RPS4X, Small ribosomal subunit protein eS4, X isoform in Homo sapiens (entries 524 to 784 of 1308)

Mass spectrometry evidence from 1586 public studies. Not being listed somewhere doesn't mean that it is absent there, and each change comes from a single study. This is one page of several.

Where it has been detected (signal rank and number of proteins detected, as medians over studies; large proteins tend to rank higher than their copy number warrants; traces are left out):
  HPAC cells	#190 of 2400 (3 studies, 160 to 210)
  sonicate fluid	#200 of 2700 (1 study)
  HEK293T cells (Homo sapiens with Severe acute respiratory syndrome coronavirus 2)	#280 of 5200 (1 study)
  neural stem cell spheroids	#200 of 2600 (1 study)
  amnion	#180 of 2100 (1 study)
  hTERT-BJ-5ta fibroblasts	#190 of 2300 (1 study)
  endometrial stromal cells	#140 of 1300 (1 study)
  NB1 cells	#370 of 8300 (2 studies, 210 to 520)
  KARPAS-45 cells	#230 of 3400 (1 study)
  cultured breast cell line	#330 of 6900 (1 study)
  regulatory T cells	#220 of 3100 (1 study)
  cardiac organoids	#280 of 5000 (2 studies, 250 to 320)
  glioblastoma stem cells	#220 of 2900 (2 studies, 100 to 340)
  PEO1 cells	#320 of 6300 (1 study)
  iPSC-derived macrophages	#270 of 4500 (4 studies, 220 to 370)
  colorectal adenoma	#290 of 5200 (2 studies, 120 to 470)
  RT-112 cells	#210 of 2600 (2 studies, 19 to 400)
  coronary artery smooth muscle cells	#250 of 3600 (2 studies, 230 to 270)
  HFFF2 cells (Homo sapiens with Human betaherpesvirus 5)	#340 of 6800 (1 study)
  CFPAC-1 cells	#190 of 2200 (2 studies, 190 to 200)
  tumor	#330 of 6200 (1 study)
  SU-DIPGXIII cells	#210 of 2600 (1 study)
  bone marrow-derived mesenchymal stromal cells	#110 of 650 (1 study)
  HGEK-16 gingival keratinocytes (Homo sapiens with Aggregatibacter aphrophilus with Aggregatibacter actinomycetemcomitans)	#240 of 3300 (1 study)
  BT12 cells	#200 of 2400 (1 study)
  MKN cells	#200 of 2200 (1 study)
  epithelium overlying fibroblastic foci	#210 of 2500 (1 study)
  induced hepatocytes	#320 of 5900 (1 study)
  gastric tumor tissue immune cells	#170 of 1600 (1 study)
  UPMM2 cells	#230 of 3000 (1 study)
  peripheral blood mononuclear cells	#330 of 5900 (5 studies, 200 to 660)
  blastocyst	#330 of 5800 (1 study)
  iPSC-derived dopaminergic neurons	#400 of 8800 (1 study)
  MDA-MB-436 cells	#180 of 1600 (1 study)
  ALL-SIL cells	#250 of 3300 (1 study)
  CuFi-5 cells	#270 of 3700 (1 study)
  pancreatic ductal adenocarcinoma cells	#170 of 1400 (1 study)
  Caki-1 cells	#180 of 1700 (2 studies, 140 to 230)
  colon mucosa	#270 of 3700 (4 studies, 180 to 410)
  HaCaT cells (Homo sapiens with Human alphaherpesvirus 1)	#340 of 5800 (1 study)
  DKFZ-BT66 cells	#340 of 5700 (1 study)
  cardiac fibroblasts	#250 of 3200 (2 studies, 200 to 310)
  LOUCY cells	#270 of 3600 (1 study)
  lymph node	#200 of 2000 (1 study)
  HCC38 cells	#140 of 960 (1 study)
  pericytes (Homo sapiens with Severe acute respiratory syndrome coronavirus 2)	#360 of 6500 (1 study)
  epithelial cells	#240 of 2900 (1 study)
  HGEK-16 gingival keratinocytes (Homo sapiens with Aggregatibacter aphrophilus)	#260 of 3300 (1 study)
  intervertebral disc (Homo sapiens with Mycobacterium tuberculosis)	#170 of 1400 (1 study)
  bile duct	#240 of 2800 (2 studies, 190 to 290)
  intestinal organoid monolayers (Homo sapiens with microbial community)	#360 of 6300 (1 study)
  teratoma	#270 of 3400 (1 study)
  RC-K8 cells	#410 of 7800 (1 study)
  thyroid gland	#290 of 4000 (3 studies, 260 to 390)
  MSTO-211H spheroids	#88 of 360 (1 study)
  colorectal tumor	#290 of 4000 (5 studies, 100 to 340)
  oral squamous cell carcinoma tissue	#190 of 1700 (1 study)
  liver microtissues	#170 of 1300 (1 study)
  skull	#300 of 4200 (2 studies, 270 to 340)
  ascending colon	#220 of 2300 (1 study)
  neural progenitor cells	#220 of 2200 (5 studies, 52 to 990)
  dental pulp stem cells	#310 of 4400 (1 study)
  OCI-Ly1 cells	#420 of 7900 (1 study)
  endothelial cells	#310 of 4300 (1 study)
  HCCLM3 cells	#360 of 5800 (1 study)
  pancreatic stroma	#220 of 2000 (1 study)
  RD cells (Homo sapiens with Enterovirus A71)	#240 of 2600 (1 study)
  myocardium	#260 of 2800 (1 study)
  olfactory mucosa	#280 of 3300 (1 study)
  skin-derived mast cells	#310 of 4100 (1 study)
  pancreatic stellate cells	#250 of 2600 (2 studies, 110 to 390)
  chorionic villi	#160 of 1100 (2 studies, 150 to 180)
  lung alveoli	#200 of 1700 (1 study)
  fibroblasts (Homo sapiens with Murine respirovirus)	#420 of 7300 (1 study)
  gastric tumor tissue	#190 of 1500 (1 study)
  stratum corneum	#290 of 3500 (1 study)
  astrocytes (Homo sapiens with Severe acute respiratory syndrome coronavirus 2)	#360 of 5600 (1 study)
  urothelial tumor cells	#300 of 3700 (1 study)
  retinal pigment epithelium	#420 of 7100 (1 study)
  esophagus	#260 of 2800 (6 studies, 81 to 330)
  NUGC cells	#230 of 2200 (1 study)
  iPSC-derived midbrain dopaminergic neurons	#410 of 6800 (2 studies, 150 to 660)
  WaGa cells (Homo sapiens with Merkel cell polyomavirus)	#320 of 4200 (1 study)
  bone marrow leukemic blasts	#230 of 2200 (1 study)
  cerebral cortex	#370 of 5500 (5 studies, 160 to 590)
  THP-1 macrophages (Homo sapiens with Vaccinia virus)	#420 of 7200 (1 study)
  astrocytes (Homo sapiens with Human immunodeficiency virus 1 with Severe acute respiratory syndrome coronavirus 2)	#370 of 5600 (1 study)
  coronary artery endothelial cells	#310 of 3900 (4 studies, 290 to 560)
  dermal microvascular endothelial cells	#410 of 6700 (2 studies, 83 to 740)
  fibroblastic foci	#230 of 2000 (2 studies, 160 to 300)
  HGEK-16 gingival keratinocytes	#280 of 3100 (1 study)
  menstrual blood-derived mesenchymal stem cells	#180 of 1300 (1 study)
  articular cartilage	#320 of 3800 (2 studies, 260 to 370)
  HGEK-16 gingival keratinocytes (Homo sapiens with Aggregatibacter actinomycetemcomitans)	#290 of 3300 (1 study)
  kidney organoids	#320 of 3800 (2 studies, 240 to 390)
  small airway	#260 of 2600 (1 study)
  liver	#350 of 4700 (21 studies, middle half 280 to 420)
  Panc 10.05 cells	#380 of 5500 (1 study)
  intrahepatic cholangiocarcinoma cell lines	#270 of 2700 (1 study)
  92-1 cells	#280 of 2900 (1 study)
  lung microvascular endothelial cells	#360 of 4600 (1 study)
  glioblastoma cells	#420 of 6400 (5 studies, 150 to 760)
  LX-2 cells	#460 of 7300 (2 studies, 180 to 730)
  mature monocyte-derived dendritic cells	#330 of 3800 (1 study)
  cortical neurons	#250 of 2200 (1 study)
  UPMD2 cells	#310 of 3200 (1 study)
  monocyte-derived dendritic cells	#250 of 2100 (1 study)
  fibroblasts (Homo sapiens with human cytomegalovirus)	#440 of 6600 (1 study)
  duodenum	#210 of 1500 (1 study)
  mature monocyte-derived dendritic cells (Homo sapiens with human herpesvirus 1)	#340 of 3800 (1 study)
  iPSC-derived microglia	#380 of 4800 (4 studies, 220 to 490)
  tonsil	#330 of 3600 (2 studies, 120 to 550)
  cancer cell lines	#460 of 6900 (2 studies, 100 to 820)
  differentiated neurons	#320 of 3200 (1 study)
  monocytes	#300 of 2900 (4 studies, 92 to 330)
  NUGC-4 cells	#270 of 2300 (1 study)
  skin	#320 of 3200 (12 studies, middle half 260 to 500)
  HepAD38 cells	#370 of 4400 (1 study)
  ovary	#340 of 3600 (2 studies, 290 to 380)
  jejunal mucosa	#450 of 6400 (1 study)
  tumor-associated macrophages	#390 of 4700 (2 studies, 200 to 580)
  MO3.13 cells	#250 of 1800 (4 studies, 88 to 360)
  placenta barrier model	#480 of 7000 (1 study)
  pancreatic tumor	#410 of 5100 (4 studies, 200 to 770)
  umbilical cord blood	#270 of 2200 (1 study)
  monocyte-derived macrophages	#360 of 3900 (10 studies, middle half 230 to 460)
  B cells	#310 of 2900 (3 studies, 250 to 620)
  HFE cells	#240 of 1700 (1 study)
  SGBS preadipocytes	#300 of 2600 (1 study)
  urothelial tumoroids	#360 of 3800 (1 study)
  skeletal muscle myotubes	#350 of 3400 (2 studies, 180 to 510)
  C3A cells	#350 of 3400 (1 study)
  hepatocytes	#360 of 3500 (7 studies, 210 to 470)
  SNU-475 cells	#190 of 1000 (1 study)
  monocyte-derived mature dendritic cells (Homo sapiens with Human alphaherpesvirus 1)	#380 of 3900 (1 study)
  CD8+ T cell clones	#320 of 2800 (1 study)
  SiHa cells	#230 of 1400 (1 study)
  mature monocyte-derived dendritic cells (Homo sapiens with human herpesvirus 2)	#380 of 3800 (1 study)
  endometrial organoids	#200 of 1100 (1 study)
  dentate gyrus	#430 of 4900 (1 study)
  monocyte-derived mature dendritic cells	#390 of 3900 (1 study)
  skin mast cells	#340 of 2900 (1 study)
  primary hepatocytes	#440 of 4900 (3 studies, 330 to 460)
  subcutaneous adipose tissue	#400 of 3900 (3 studies, 340 to 460)
  Caki-2 cells	#190 of 910 (1 study)
  HCT-15 cells	#480 of 5900 (2 studies, 63 to 900)
  HFFF2 cells	#520 of 6700 (1 study)
  lung	#360 of 3200 (10 studies, middle half 300 to 640)
  brown adipocytes	#350 of 3100 (1 study)
  breast lobules	#190 of 900 (1 study)
  olfactory bulb	#370 of 3300 (1 study)
  internal thoracic artery endothelial cells	#350 of 3000 (1 study)
  pelvis bone marrow	#470 of 5500 (1 study)
  cartilage chondrocytes	#360 of 3100 (1 study)
  THP-1 cells (Homo sapiens with Mycobacterium marinum)	#350 of 3100 (1 study)
  adrenal gland	#510 of 6300 (3 studies, 75 to 940)
  meninges	#340 of 2800 (2 studies, 250 to 430)
  intestinal organoids	#230 of 1200 (2 studies, 180 to 270)
  proximal tubular epithelial cells	#520 of 6400 (1 study)
  iPSC-derived skeletal muscle cells	#220 of 1200 (1 study)
  monocyte-derived mature dendritic cells (Homo sapiens with Human alphaherpesvirus 2)	#410 of 3900 (1 study)
  lymphoblastoid cells	#400 of 3600 (2 studies, 110 to 690)
  amniotic fluid cells	#350 of 2700 (1 study)
  jejunal enterocytes	#520 of 6200 (1 study)
  pancreatic cancer cell lines	#390 of 3500 (1 study)
  medulloblastoma	#580 of 7700 (2 studies, 210 to 960)
  epidermal keratinocytes	#360 of 2900 (3 studies, 120 to 490)
  fibroblasts (Homo sapiens with Human betaherpesvirus 5)	#560 of 6900 (1 study)
  colorectal cancer organoids	#460 of 4600 (4 studies, 200 to 660)
  Patu-T cells	#350 of 2800 (1 study)
  circulating osteoprogenitor cells	#360 of 2900 (1 study)
  HFFF-TERT fibroblasts (Homo sapiens with Vaccinia virus)	#560 of 6900 (2 studies, 240 to 890)
  urinary bladder	#470 of 4600 (1 study)
  intracellular in epithelial cells (Pseudomonas aeruginosa with Homo sapiens)	#450 of 4200 (1 study)
  ileum	#420 of 3500 (1 study)
  coronary artery	#210 of 880 (1 study)
  paraganglioma	#420 of 3500 (1 study)
  NLF cells	#430 of 3600 (1 study)
  hepatocyte spheroids	#410 of 3200 (3 studies, 400 to 450)
  glomeruli	#310 of 1900 (3 studies, 140 to 330)
  3D intestinal model (Homo sapiens with Entamoeba histolytica)	#260 of 1200 (1 study)
  HFFF-TERT fibroblasts	#600 of 6900 (2 studies, 240 to 970)
  gastric tumor stroma	#290 of 1500 (1 study)
  adipose tissue mast cells	#400 of 3000 (1 study)
  mesangial cells	#610 of 6800 (1 study)
  cancer-associated fibroblasts	#600 of 6700 (2 studies, 440 to 770)
  BeWo b30 cells	#470 of 4000 (1 study)
  1BR3-hTERT cells	#640 of 7400 (1 study)
  skull bone marrow	#490 of 4300 (1 study)
  iPSC-derived cortical neurons	#550 of 5500 (2 studies, 400 to 700)
  HFFF-TERT fibroblasts (Homo sapiens with Human betaherpesvirus 5)	#620 of 7000 (2 studies, 600 to 650)
  prostate	#520 of 4700 (2 studies, 110 to 920)
  thoracic aorta	#630 of 6800 (1 study)
  colon submucosa/wall	#420 of 3000 (1 study)
  muscle-tendon tissue	#430 of 3000 (1 study)
  high-grade glioma	#460 of 3500 (2 studies, 230 to 680)
  MCF7-TR cells	#280 of 1300 (1 study)
  cartilage	#200 of 620 (1 study)
  iPSC-derived retinal pigment epithelium	#690 of 7600 (1 study)
  myospheres	#400 of 2500 (1 study)
  WM989-A6-G3 cells	#140 of 280 (1 study)
  germinal vesicle oocytes	#620 of 6000 (1 study)
  tubulointerstitium	#290 of 1300 (1 study)
  thrombus	#390 of 2300 (1 study)
  vertebra bone marrow	#600 of 5400 (1 study)
  PeTa cells	#490 of 3700 (1 study)
  glomerulus	#350 of 1800 (5 studies, 270 to 840)
  endometrium	#510 of 4000 (1 study)
  HCA2 fibroblasts	#360 of 2000 (1 study)
  chronic lymphocytic leukemia cells	#510 of 3800 (3 studies, 240 to 700)
  BJ fibroblasts	#410 of 2500 (1 study)
  testicular peritubular cells	#280 of 1200 (1 study)
  testis	#370 of 2000 (1 study)
  premotor cortex	#500 of 3700 (1 study)
  breast	#430 of 2600 (5 studies, 190 to 840)
  interventricular septum	#620 of 5400 (1 study)
  UMRC-2 cells	#410 of 2400 (1 study)
  nasal mucosa	#410 of 2400 (2 studies, 250 to 580)
  gingival crevicular fluid (Homo sapiens with microbial community)	#420 of 2500 (1 study)
  pancreatic tumor stroma	#370 of 1900 (1 study)
  NBL-S cells	#530 of 3900 (1 study)
  3D intestinal model	#280 of 1100 (1 study)
  glioblastoma tumor	#480 of 3100 (1 study)
  choroid plexus organoids	#680 of 6300 (1 study)
  gingiva	#330 of 1400 (1 study)
  adipocytes	#530 of 3700 (2 studies, 450 to 610)
  OSU-CLL cells	#260 of 840 (1 study)
  brainstem	#560 of 4000 (1 study)
  hair shaft	#180 of 440 (2 studies, 160 to 210)
  alveoli	#330 of 1400 (1 study)
  HFF cells infected with parasites (Toxoplasma gondii with Homo sapiens)	#570 of 4000 (1 study)
  SW1710 cells	#460 of 2500 (1 study)
  HLE-B3 cells	#620 of 4600 (1 study)
  OMM2.3 cells	#520 of 3300 (1 study)
  VM-Cub-1 cells	#460 of 2400 (1 study)
  meningioma	#370 of 1600 (2 studies, 200 to 550)
  saliva (microbial community with Homo sapiens)	#310 of 1100 (1 study)
  spleen	#530 of 3200 (1 study)
  synovial membrane	#780 of 7000 (1 study)
  kidney tubulointerstitium	#770 of 6800 (1 study)
  1411H cells	#430 of 2100 (1 study)
  blood	#550 of 3400 (1 study)
  HEK293T cells (Homo sapiens with Human immunodeficiency virus 2)	#280 of 820 (1 study)
  K029A cells	#790 of 6600 (1 study)
  kidney cortex	#550 of 3100 (3 studies, 270 to 650)
  mitral valve	#540 of 3000 (1 study)
  uterine fluid	#490 of 2400 (1 study)
  alveolar type 2 epithelial cells	#510 of 2600 (1 study)
  blood neutrophils	#640 of 3900 (8 studies, middle half 530 to 760)
  heart	#600 of 3500 (4 studies, 330 to 880)
  kidney	#540 of 2700 (8 studies, middle half 410 to 730)
  trigeminal ganglion	#490 of 2300 (1 study)
  vertebral bone	#200 of 360 (1 study)
  tear fluid	#580 of 3000 (5 studies, 350 to 1400)
  thyroid	#470 of 1900 (3 studies, 340 to 810)
  oocytes	#470 of 1900 (1 study)
  temporal artery	#700 of 4200 (1 study)
  spinal cord	#320 of 820 (1 study)
  carotid atherosclerotic plaque	#610 of 3000 (2 studies, 600 to 620)
  2-cell embryo	#880 of 6100 (1 study)
  brain	#770 of 4700 (5 studies, 260 to 1300)